**Pseudomonas aeruginosa holB (DNA polymerase III subunit delta')**

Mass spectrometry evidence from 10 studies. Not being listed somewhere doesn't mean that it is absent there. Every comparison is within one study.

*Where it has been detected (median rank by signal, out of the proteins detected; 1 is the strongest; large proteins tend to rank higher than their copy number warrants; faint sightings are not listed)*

- cultured cells (Pseudomonas aeruginosa with Pseudomonas phage phiKZ) | #940 of 3300 (1 study)
- cultured cells | #1700 of 3800 (7 studies, 910 to 2700)
- pellicle biofilm | #1300 of 1800 (1 study)
- cultured cells (Pseudomonas aeruginosa with Pseudomonas phage WCHPA-P1) | #2300 of 3400 (1 study)

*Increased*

- Pseudomonas aeruginosa cultured in LB medium to early stationary phase; oxaborole-resistant mutant 7 vs wild type: quantified only in Mutant 7 (n=4)
- Pseudomonas aeruginosa UCBPP-PA14 cells in MOPS minimal medium; nutrient-replete growth vs 48 h nitrogen starvation: 4.5x (n=4)